**hlyE (Hemolysin E, chromosomal), Escherichia coli**

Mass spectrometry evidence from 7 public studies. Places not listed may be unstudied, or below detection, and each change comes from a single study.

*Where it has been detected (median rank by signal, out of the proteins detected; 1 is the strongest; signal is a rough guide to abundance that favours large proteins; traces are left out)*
adhered cells — no. 580 of 1000 (1 study)
cultured cells — no. 1100 of 2700 (5 studies, 940 to 1400)
biofilm — no. 1200 of 2400 (1 study)